Title: Homo sapiens Zinc finger protein 713 (ZNF713) [Q8N859]

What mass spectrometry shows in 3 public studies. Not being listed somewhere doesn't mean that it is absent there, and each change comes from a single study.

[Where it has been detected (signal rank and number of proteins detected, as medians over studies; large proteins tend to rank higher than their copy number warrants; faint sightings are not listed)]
- SEM cells; #3400 of 8100 (1 study)

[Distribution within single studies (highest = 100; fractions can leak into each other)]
- PEER cells 100, COG-LL-402h cells 95, BE-13 cells 86, MOLT-4 cells 86, down to COG-LL-356h cells 29

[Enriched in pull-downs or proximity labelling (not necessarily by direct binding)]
- Env BioID vs negative control, in BioID proximity-labelled proteins from human T-REx HEK293 cells: 7.4x (n=4)
- NS2A BioID vs negative control, in BioID proximity-labelled proteins from human T-REx HEK293 cells: 9.7x (n=3)
- NS2B BioID vs negative control, in BioID proximity-labelled proteins from human T-REx HEK293 cells: 6.1x (n=4)
- NS4B BioID vs negative control, in BioID proximity-labelled proteins from human T-REx HEK293 cells: 6.5x (n=4)